Xenopus laevis Intracellular hyaluronan-binding protein 4.L (habp4.L)

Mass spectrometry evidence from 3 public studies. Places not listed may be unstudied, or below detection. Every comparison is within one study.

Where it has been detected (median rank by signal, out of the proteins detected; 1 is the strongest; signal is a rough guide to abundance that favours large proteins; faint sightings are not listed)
oocytes; no. 460 of 5100 (1 study)
animal cap blastomeres; no. 400 of 740 (1 study)

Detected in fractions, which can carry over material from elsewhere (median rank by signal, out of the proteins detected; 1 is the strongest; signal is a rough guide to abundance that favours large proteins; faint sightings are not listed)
egg extract, sucrose gradient fraction; no. 190 of 2000 (1 study)